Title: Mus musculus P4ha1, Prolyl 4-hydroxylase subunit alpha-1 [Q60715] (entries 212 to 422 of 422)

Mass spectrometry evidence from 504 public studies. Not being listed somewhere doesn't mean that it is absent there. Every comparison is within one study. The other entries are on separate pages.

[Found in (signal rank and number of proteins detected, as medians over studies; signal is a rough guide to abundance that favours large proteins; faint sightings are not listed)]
• kidney tubules	no. 3100 of 6100 (2 studies, 2900 to 3400)
• Hoxb8 progenitor cells	no. 2800 of 4800 (1 study)
• cortical cultures	no. 2600 of 4200 (1 study)
• circle of Willis	no. 2600 of 4000 (1 study)
• CD4+ T cells	no. 3500 of 7100 (6 studies, 1700 to 4400)
• intestine	no. 3200 of 6000 (2 studies, 3000 to 3400)
• AML12 cells	no. 2600 of 4100 (3 studies, 2400 to 3200)
• preosteoclasts	no. 3100 of 5600 (1 study)
• activated CD4+ T cells	no. 2800 of 4400 (1 study)
• colon (Mus musculus with Citrobacter rodentium)	no. 2900 of 4700 (1 study)
• peritoneal mast cells	no. 2900 of 4700 (1 study)
• striatum	no. 3700 of 7700 (2 studies, 2500 to 5000)
• reprogrammed hepatocytes	no. 2600 of 3800 (1 study)
• pancreatic cancer organoids	no. 3100 of 5100 (1 study)
• AML cells	no. 3300 of 5600 (1 study)
• brain	no. 3900 of 7400 (8 studies, middle half 3700 to 4500)
• neural retina	no. 3600 of 6200 (2 studies, 3300 to 3900)
• spermatocytes	no. 3800 of 7000 (1 study)
• thymus	no. 4100 of 7900 (2 studies, 3200 to 5100)
• embryonic cerebral cortex	no. 3700 of 6200 (2 studies, 3300 to 4000)
• cerebral cortex	no. 3900 of 6900 (4 studies, 1900 to 4600)
• liver	no. 3800 of 6400 (25 studies, middle half 2900 to 4100)
• large intestine	no. 4100 of 7300 (1 study)
• forearm bone	no. 4200 of 6400 (1 study)
• thalamus	no. 5000 of 8800 (1 study)
• cerebellum	no. 4400 of 6900 (3 studies, 2700 to 4700)
• pelvis	no. 4200 of 6100 (1 study)
• bone marrow	no. 4900 of 7600 (2 studies, 4200 to 5700)
• mammary xenograft tumor (Homo sapiens with Mus musculus)	no. 5600 of 8300 (1 study)

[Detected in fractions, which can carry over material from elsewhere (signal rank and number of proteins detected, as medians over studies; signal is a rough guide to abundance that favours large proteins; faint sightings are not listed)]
• small intestinal epithelial cells, membranes	no. 75 of 6400 (1 study)
• embryonic fibroblasts, chromatin gradient fraction 4	no. 56 of 1900 (1 study)
• primary myoblasts, cytoplasm	no. 87 of 3800 (1 study)
• embryonic fibroblasts, chromatin gradient fraction 5	no. 37 of 570 (1 study)
• embryonic fibroblasts, membranes	no. 100 of 3700 (1 study)
• hepatic stellate cells, membranes	no. 120 of 3900 (1 study)
• tail tendon, soluble fraction	no. 140 of 2600 (1 study)
• embryonic fibroblasts, chromatin gradient fraction 3	no. 95 of 990 (1 study)
• mesothelial cells, membranes	no. 290 of 6000 (1 study)
• GT1-7 cells, mitochondria	no. 240 of 3400 (1 study)
• embryonic fibroblasts, chromatin gradient fraction 2	no. 180 of 1900 (1 study)
• pancreatic ductal adenocarcinoma cells, integrin adhesion complexes	no. 88 of 420 (1 study)
• tail tendon, high salt/SDS extract	no. 180 of 1100 (1 study)
• GT1-7 cells, light organelle pellet	no. 350 of 3500 (1 study)
• embryonic stem cells, mitotic chromosomes	no. 330 of 3100 (1 study)
• C2C12 cells, cytoplasm	no. 540 of 6900 (1 study)
• cancer-associated fibroblasts, culture medium	no. 400 of 3400 (1 study)
• fibroblasts, culture medium	no. 310 of 1900 (2 studies, 250 to 380)
• small intestinal epithelial cells, cytosol	no. 620 of 4900 (1 study)
• brown adipocytes, mitochondria	no. 510 of 3200 (1 study)
• placenta, extracellular vesicles	no. 340 of 1200 (1 study)
• hepatic stellate cells, cytosol	no. 570 of 3100 (1 study)
• brain endothelial cells, culture medium	no. 470 of 2000 (1 study)
• mesothelial cells, cytosol	no. 600 of 2600 (1 study)
• inferior colliculus, synaptosome-enriched P2 fraction	no. 830 of 4700 (1 study)
• bone marrow, membranes	no. 1200 of 8500 (1 study)
• E0771 LM2 cells, plasma membrane	no. 780 of 3300 (1 study)
• astrocytes, culture medium	no. 880 of 3400 (1 study)
• 9091 pancreatic cancer cells, culture medium	no. 820 of 2700 (1 study)
• dermal microvascular endothelial cells, extracellular vesicles	no. 910 of 3300 (1 study)
• lung, nuclear extract	no. 1600 of 7400 (1 study)
• heart, membranes	no. 1400 of 4900 (1 study)
• C2C12 cells, nucleus	no. 1500 of 5800 (1 study)
• heart left ventricle, soluble fraction	no. 1600 of 5500 (1 study)

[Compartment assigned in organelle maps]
• endoplasmic reticulum and golgi apparatus	E14TG2a cells

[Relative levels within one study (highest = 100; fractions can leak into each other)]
• podocytes 100, mesangial cells 53, glomerular endothelial cells 41
• blastocyst 100, morula 21, 8-cell embryo 15, 4-cell embryo 5, down to late 2-cell embryo 2
• cultured microglia 100, BV-2 cells 28, microglia 17
• kidney 100, liver 60, brain 47
• subcutaneous white adipose tissue 100, lung 80, gonadal adipose tissue 64, spleen 54, down to brain 24
• sciatic nerve 100, dorsal root ganglion 48, paw skin 47, dorsal spinal cord 15
• fractions of neural stem cells: nucleus 100, whole 95, cytosol 40
• fractions of 4T1 cells: motile vesicles 100, 2800 g pellet 39, blebbisomes 18, large extracellular vesicles 10, down to small extracellular vesicles 6

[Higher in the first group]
• Lactobacillus reuteri lysate vs untreated, day 8 of differentiation — 3T3-L1 adipocytes differentiated in culture — 1.9-fold (n=4)
• 8-cell embryo vs 4-cell embryo — mouse oocytes and preimplantation embryos — 3.1-fold (n=3)
• obese vs lean mice, ultracentrifugation-isolated AdEVs — adipocyte-derived extracellular vesicles from epididymal white adipose tissue of male C57BL/6J mice, isolated by ultracentrifugation — 2.7-fold (n=4)
• LmnaG609G/G609G progeria (Mmp13+/+) vs wild type — aortic arch of 10-week-old mice (formalin-fixed, paraffin-embedded) — 1.6-fold (n=5)
• activated vs naive — primary B cells from mouse lymph nodes — quantified only in Activated control (n=3)
• LPS and IL-4 (24 h) vs naive — CD19+ B cells sorted from lymph nodes of adult C57BL/6 mice — 71-fold (n=3)
• TLR9 ligand added vs none, in wild-type B cells stimulated with anti-IgM and anti-CD40 — splenic CD23+ B cells from mice, purified and stimulated in vitro — 2-fold (n=4)
• TLR9 ligand added vs none, in Rock1 knockout B cells stimulated with anti-IgM and anti-CD40 — splenic CD23+ B cells from mice, purified and stimulated in vitro — 1.9-fold (n=4)
• anti-CD40 + IL-4 (40 h) vs naive — B cells purified from lymph nodes of adult C57BL/6 mice — quantified only in CD40 + IL-4 (n=3)
• anti-IgM (40 h) vs naive — B cells purified from lymph nodes of adult C57BL/6 mice — quantified only in IgM (n=3)
• anti-IgM + anti-CD40 (40 h) vs naive — B cells purified from lymph nodes of adult C57BL/6 mice — quantified only in IgM + CD40 (n=3)
• anti-IgM + anti-CD40 + IL-4 (40 h) vs naive — B cells purified from lymph nodes of adult C57BL/6 mice — quantified only in IgM + CD40 + IL-4 (n=3)
• anti-IgM + IL-4 (40 h) vs naive — B cells purified from lymph nodes of adult C57BL/6 mice — quantified only in IgM + IL-4 (n=3)
• blastocyst vs full-grown oocyte — blastocysts from C57BL/6J female x PWK/PhJ male mice, cultured in vitro from 8-cell embryos vs full-grown oocytes of C57BL/6J female mice — quantified only in Blastocyst (n=2)
• AICAR (0.5 mM, 6 h) vs untreated — conditioned serum-free medium of differentiated C2C12 myotubes — 4.1-fold (n=5)
• CD3/CD28 activation for 48 h vs non-stimulated, empty vector — primary CD4+ T cells from mice transduced with an empty vector — 1.7-fold (n=4)
• CD3/CD28 stimulation for 48 h vs not stimulated, Foxk1 knockout — CD8+ T cells from wild-type mice — 5.4-fold (n=4)
• neonatal vs normal-hearing adult — cochleae of male BALB/c mice vs cochleae of adult male BALB/c mice — 9.2-fold (n=3)
• wild-type C. rodentium-attached cells (6 dpi) vs uninfected — EpCAM+ colonic epithelial cells sorted from distal colon of C57BL/6 mice — 4.5-fold (n=3)
• CRM12 C. rodentium-attached cells (6 dpi) vs uninfected — EpCAM+ colonic epithelial cells sorted from distal colon of C57BL/6 mice — 6.1-fold (n=3)
• C. rodentium-attached vs non-attached cells, wild-type infection at 6 dpi — EpCAM+ colonic epithelial cells sorted from distal colon of C57BL/6 mice — 2.4-fold (n=3)
• C. rodentium-attached vs non-attached cells, CRM12 infection at 6 dpi — EpCAM+ colonic epithelial cells sorted from distal colon of C57BL/6 mice — 2.5-fold (n=3)
• lysolecithin lesion at 7 dpi vs no injection — corpus callosum of mice — 2.2-fold (n=4)
• lysolecithin lesion at 14 dpi vs no injection — corpus callosum of mice — 2.2-fold (n=5)
• ZNG1 mutant vs wild type, both with Beng50 — cultured mouse cells with mutant ZNG1 vs cultured mouse cells with wild-type ZNG1 — 1.7-fold (n=4)
• treated vs untreated — distal colon of mice — 1.7-fold (n=8)
• CYLD-deficient vs wild-type, day 3 of reprogramming — mouse embryonic fibroblasts and early iPSC colonies during reprogramming with Yamanaka factors — 2-fold (n=3)
• Dmxl1 and Dmxl2 double knockout vs control sgRNA — conditioned Opti-MEM medium (secretome) of doxycycline-induced Cas9 mouse embryonic fibroblasts — 5.2-fold (n=5)
• 2iL to serum/LIF for 7 days vs 2iL — mouse E14Tg2a embryonic stem cells — 2.7-fold (n=3)
• PD0325901 only (CHIR99021 withdrawn) for 3 days vs 2iL — mouse E14Tg2a embryonic stem cells — 1.6-fold (n=3)
• hypoxia (2% O2, 48 h) vs normoxia (20% O2) — mouse E14 embryonic stem cells cultured without feeders — 3.2-fold (n=2)
• hypoxia (2% O2, 7 days) vs normoxia (20% O2) — mouse E14 embryonic stem cells cultured without feeders — 3.7-fold (n=2)
• 8 weeks high-fat diet vs 8 weeks regular chow — epididymal visceral white adipose tissue of mice — 5.8-fold (n=5)
• 4 weeks high-fat diet then 4 weeks chow vs 8 weeks regular chow — epididymal visceral white adipose tissue of mice — 4.1-fold (n=5)
• 120 h vs 0 h — mouse embryonic stem cell-derived gastruloids — 1.8-fold (n=3)
• Bud23 knockout (Mck-Cre) vs Cre-negative littermate control — hearts of 26-day-old Bud23 fl/fl mice — 1.5-fold (n=3)
• heterozygous Chchd10 mutant knock-in vs wild type — heart tissue of mice — 1.7-fold (n=4)
• AAV wild-type Rbm20 vs PBS, in wild-type mice — hearts of mice — 2-fold (n=4)
• Rbm20-R636Q homozygous (DCM) vs wild type, both given PBS — hearts of mice — 1.6-fold (n=4)
• Rbm20 P635L knock-in vs wild type — NP-40 soluble fraction of left ventricles of 14-17 week old mice — 1.4-fold (n=6)
• LPS (24 h) vs untreated, in wild type cells — immortalized adult-derived mouse microglial (IMG) cells — 1.6-fold (n=3)
• wild-type Citrobacter rodentium infection vs uninfected — intestinal epithelial cells isolated from the colon of mice — 3.7-fold (n=2)
• ischemia-reperfusion injury vs sham, both on methionine-deprived diet — kidney of male mice — 1.9-fold (n=3)
• CDAHFD vs regular chow — liver of mice — 1.6-fold (n=6)
• CCl4 vs olive oil control — liver of male C57BL/6 mice — 1.9-fold (n=3)
• hepatocyte Tsc1 knockout with RagA GTP vs wild type — livers of adult female mice after 24 h fasting — 1.6-fold (n=4)
• advanced NASH (fibrotic) vs normal — liver of mice — 2.2-fold (n=8)
• Neisseria OMVs (50 µg/mL, 24 h) vs PBS — mouse macrophages in culture — 1.6-fold (n=3)
• LPS (100 ng/ml, 24 h) vs untrained — macrophages differentiated in culture from mouse Hoxb8 progenitors with M-CSF — 2.9-fold (n=4)
• poly(I:C) (10 µg/ml, 24 h) vs untrained — macrophages differentiated in culture from mouse Hoxb8 progenitors with M-CSF — 3-fold (n=4)
• cerulein-induced acute pancreatitis vs sham — pancreas of mice — 1.9-fold (n=6)
• 24 h 2D culture of primary hepatocytes vs whole liver — primary hepatocytes isolated from liver of adult male C57BL/6NTac mice and 2D-cultured vs liver of adult male C57BL/6NTac mice — 2.6-fold (n=8)
• ERK inhibitor (24 h) vs DMSO — primary myoblasts isolated from mouse gastrocnemius muscle and expanded in culture — 1.9-fold (n=3)
• treated vs untreated — proximal colon of mice — 1.9-fold (n=8)
• IFN-γ and LPS (24 h) vs untreated — mouse RAW264.7 macrophage cell line — 2.9-fold (n=3, technical repeats)
• Pkp2 conditional knockout vs control — right ventricle of mice — 1.8-fold (n=5)
• high-fat diet, L-NAME and chronic hypoxia vs standard chow diet — right ventricle of adult mice — 1.6-fold (n=4)
• zygotene vs leptotene spermatocytes — sorted male germ cells from mouse testis — 2.2-fold (n=3)
• early pachytene vs zygotene spermatocytes — sorted male germ cells from mouse testis — 1.6-fold (n=3)
• smooth muscle-specific LRP1 knockout vs wild type — superior mesenteric artery of 14-week-old mice — 1.7-fold (n=4)
• hypoxia vs normoxia, wild type — murine T cells — 1.9-fold (n=4)
• high-fat diet vs control diet — visceral white adipose tissue of adult male C57BL/6 mice — 3.9-fold (n=6)

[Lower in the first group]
• trametinib plus nintedanib (3 days) vs untreated — secreted proteins in concentrated culture supernatant of mouse 9091 pancreatic cancer cells — 3.2-fold (n=3)
• trametinib plus nintedanib (7 days) vs untreated — secreted proteins in concentrated culture supernatant of mouse 9091 pancreatic cancer cells — 1.8-fold (n=3)
• rapamycin vs no rapamycin, both with anti-IgM + anti-CD40 + IL-4 — primary B cells from mouse lymph nodes, activated in culture — 8.2-fold (n=3)
• quizartinib (24 h) vs untreated — mouse Ba/F3 cells expressing FLT3-ITD with the insertion in the tyrosine kinase domain — 1.6-fold (n=4)
• FOXO inhibitor vs none, both under mTOR inhibitor for 2 days — single pre-implantation mouse embryos — 1.7-fold (n=5)
• FOXO inhibitor vs none, both under mTOR inhibitor for 5 days — single pre-implantation mouse embryos — 3.4-fold (n=4)
• CPT1 inhibitor vs none, both under mTOR inhibitor for 5 days — single pre-implantation mouse embryos — 2.5-fold (n=4)
• FOXO inhibitor vs none, both with L-carnitine under mTOR inhibitor for 5 days — single pre-implantation mouse embryos — 5.3-fold (n=5)
• 4 weeks vs 1 week of age — brain of C57BL/6J mice — 1.8-fold (n=9)
• Zbed6 knockout vs wild type — C2C12 mouse myoblast cells — 1.6-fold
• NAE1 knockout vs wild type — activated CD8+ T cells from mice — 2.9-fold (n=4)
• Usp30 knockout vs wild type, IL-2 maintained — in vitro activated cytotoxic T lymphocytes from mouse, maintained in IL-2 — 1.6-fold (n=4)
• Usp30 knockout vs wild type, both restimulated with anti-CD3 for 4.5 h — in vitro activated cytotoxic T lymphocytes from mouse, maintained in IL-2 — 1.6-fold (n=4)
• Usp30 knockout vs wild type, both restimulated with anti-CD3 for 4.5 h plus cycloheximide — in vitro activated cytotoxic T lymphocytes from mouse, maintained in IL-2 — 1.6-fold (n=4)
• oxaliplatin (50 uM, 48 h) vs vehicle — cultured dorsal root ganglion explants of adult wild-type mice — 2.4-fold (n=4)
• oxaliplatin (25 uM, 48 h) vs vehicle — cultured dorsal root ganglion explants of adult wild-type mice — 2.2-fold (n=4)
• day 3 vs day 0 of reprogramming, wild-type — mouse embryonic fibroblasts and early iPSC colonies during reprogramming with Yamanaka factors — 2-fold (n=3)
• day 3 vs day 0 of reprogramming, CYLD-deficient — mouse embryonic fibroblasts and early iPSC colonies during reprogramming with Yamanaka factors — 1.5-fold (n=3)
• Lonp1 siRNA knockdown (48 h) vs non-targeting siRNA — immortalized mouse embryonic fibroblasts — 1.6-fold (n=3)
• Clpp knockout plus Lonp1 knockdown vs control — immortalized mouse embryonic fibroblasts — 1.6-fold (n=3)
• Lonp1 siRNA knockdown vs non-targeting siRNA, both in Clpp knockout cells — immortalized mouse embryonic fibroblasts — 1.7-fold (n=3)
• 48 h of epiblast-like cell induction vs untreated — mouse embryonic stem cells (E14TG2a) differentiated towards epiblast-like cells — 2.4-fold (n=4)
• 72 h of epiblast-like cell induction vs untreated — mouse embryonic stem cells (E14TG2a) differentiated towards epiblast-like cells — 2.1-fold (n=4)
• epiblast-like stem cells (72 h) vs 2iL ground state — mouse E14Tg2a embryonic stem cells — 1.7-fold (n=3)
• CHIR99021 only (PD0325901 withdrawn) for 1 day vs 2iL — mouse E14Tg2a embryonic stem cells — 2-fold (n=3)
• XO vs XX wild type — female 1.8 XX mouse embryonic stem cells — 1.7-fold (n=6)
• epiblast-like cells (48 h differentiation) vs naive embryonic stem cells, both wild type — epiblast-like cells differentiated for 48 h from mouse J1 embryonic stem cells vs naive mouse J1 embryonic stem cells cultured in 2i/LIF — 2.5-fold (n=3)
• 48 h vs 0 h — mouse embryonic stem cell-derived gastruloids — 2.3-fold (n=3)
• 72 h vs 0 h — mouse embryonic stem cell-derived gastruloids — 2.1-fold (n=3)
• day 4 neutrophils vs day 0 progenitors, control cells — neutrophils differentiated from mouse Hoxb8 cells for 4 days vs mouse Hoxb8 cell-derived progenitors, before differentiation — 3.2-fold (n=3)
• differentiated enterocyte-like state (Wnt inhibition with IWP-2) vs crypt-like state (Wnt stimulation with CHIR99021) — mini-gut organoids grown from mouse Lgr5+ intestinal stem cells in Matrigel — 2.2-fold (n=3)
• differentiated (Wnt inhibition, IWP-2) vs crypt-like (Wnt stimulation, CHIR99021) — mini-gut organoids grown in Matrigel from mouse Lgr5+ intestinal stem cells — 2-fold (n=3)
• Coxiella burnetii infection vs uninfected — extracellular vesicles from J774 mouse macrophage cultures — 1.7-fold
• 4 weeks vs 1 week of age — kidney of C57BL/6J mice — 1.8-fold (n=10)
• ethanol vs untreated, in Bbs4 knockout cells — mouse kidney medullary (KM) cells — 1.7-fold (n=3)
• postnatal day 30 vs postnatal day 1, wild type — whole lenses of postnatal day 30 C57BL/6J mice vs whole lenses of postnatal day 1 C57BL/6J mice — 1.3-fold (n=3)
• Slc6a6 (TauT) knockout vs wild type — Lin-negative leukemia stem cells sorted from spleens of leukemic mice — 1.5-fold (n=5)
• NPLC0393 vs no NPLC0393, both with CCl4 — liver of male C57BL/6 mice — 1.4-fold (n=3)
• MYC-driven hepatocellular carcinoma (MYC on) vs normal liver (MYC off) — liver of LAP-tTA/tetO-MYC mice — 2.5-fold (n=9)
• 4 weeks vs 1 week of age — liver of C57BL/6J mice — 1.8-fold (n=10)
• lanifibranor (30 mg/kg, 21 days) vs vehicle — liver of female Lal-/- (lysosomal acid lipase-deficient) mice — 2.3-fold (n=4)
• liver-specific Lonp1 knockout vs wild type — liver of mice — 1.7-fold (n=3)
• 32 °C vs 37 °C, both in 350 mOsm/l medium — quiescent primary lung fibroblasts from mice, grown to confluence in culture — 1.5-fold (n=2)
• low arginine vs normal arginine medium, both with DMSO — mouse MBEC4 brain microvascular endothelial cells — 1.5-fold (n=3)
• day 21 vs day 7 of osteogenic differentiation — matrix vesicles isolated from extracellular matrix of MC3T3-E1 mouse osteoblast cultures — 1.4-fold (n=3)
• Ndufs4 knockout vs non-targeting control — allograft tumors of mouse melanoma cells grown in C57BL/6 mice — 1.6-fold (n=4)
• tirapazamine-resistant subline (kept in 5 µM tirapazamine) vs parental line — mouse MH22a hepatoma cells — 1.3-fold (n=3)
• Mettl9 knockout vs wild type — neural stem cells differentiated in culture from mouse E14 embryonic stem cells — 1.7-fold (n=3)
• valinomycin vs vehicle — mouse NIH-3T3 fibroblasts — 3.8-fold (n=3)
• cycloheximide vs control — mouse NIH/3T3 fibroblasts — 2.1-fold (n=4)
• BB94 vs DMSO — conditioned medium of cultured pancreatic cancer cells derived from KPCP mouse tumors — 2-fold (n=3)
• 14-week-old vs 4-week-old females — paw skin (dermis and epidermis) of C57BL/6J mice — 3-fold (n=4)
• 14-week-old vs 4-week-old females — sciatic nerve of C57BL/6J mice — 2.1-fold (n=3)
• p300/CBP double knockout (day 5) vs wild type — tibialis anterior skeletal muscle of adult mice — 1.3-fold (n=3)
• imiquimod with vehicle gel vs vehicle gel only — back skin of adult mice — 1.6-fold (n=6)
• early diplotene vs late pachytene spermatocytes — sorted male germ cells from mouse testis — quantified only in Late pachytene (n=3)

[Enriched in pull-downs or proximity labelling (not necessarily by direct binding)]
• TurboID pull-down vs general negative control — TurboID streptavidin pull-downs from mouse embryonic fibroblast cells — 2.7-fold (n=5)
• biotin added vs no biotin, after yeast cell uptake — streptavidin pull-downs from mouse MuTuDC dendritic cells expressing TurboID-IRAP — 5.8-fold (n=4)
• 3XFLAG-YAP pull-down vs 3XFLAG-Ruby pull-down — anti-FLAG pull-downs from conditionally immortalized mouse podocytes (hsMPs) expressing 3XFLAG-tagged protein — quantified only in YAP bait (n=5)

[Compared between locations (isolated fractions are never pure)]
• MoVes vs small EVs — extracellular vesicles from mouse 4T1 breast cancer cells — 20-fold higher (n=3)
• MoVes vs large EVs — extracellular vesicles from mouse 4T1 breast cancer cells — 8.3-fold higher (n=3)
• brain capillary fraction vs whole brain lysate — Mus musculus — 2.6-fold higher (n=4)
• isolated brain endothelial cells vs full brain tissue — Mus musculus — 24-fold higher (n=4)
• dorsal spinal cord vs dorsal root ganglia — Mus musculus — 3.2-fold lower (n=6)
• RFP-positive vs reporter-negative cells — FACS-sorted cells from mouse embryonic stem cell-derived gastruloids — 2-fold higher (n=3)
• kidney vs brain — Mus musculus — 2.1-fold higher (n=2)
• kidney vs liver, ZT4 — Mus musculus nuclear extract — 2.3-fold higher (n=3)
• kidney vs liver, ZT7 — Mus musculus nuclear extract — 2.3-fold higher (n=3)
• lung vs liver, ZT7 — Mus musculus nuclear extract — 9.8-fold higher (n=3)
• lung vs liver, ZT10 — Mus musculus nuclear extract — 6.1-fold higher (n=3)
• nucleus vs cytosol — mouse neural stem cells — 2.3-fold higher (n=4)
• podocytes vs endothelial cells — Mus musculus — 2.4-fold higher (n=5)
• TIS vs parental cell lysate — Mus musculus T-cell blasts — quantified only in CD4 T cells (n=3)
• exosomes vs parental cell lysate — Mus musculus T-cell blasts — 1.6-fold lower (n=3)
• TIS vs parental cell lysate — Mus musculus T-cell blasts — 2.4-fold lower (n=3)
• tendon vs central muscle — soleus muscle of mice, dissected into parts — 6.4-fold higher (n=4)
• tendon vs muscle-tendon junction — soleus muscle of mice, dissected into parts — 1.9-fold higher (n=4)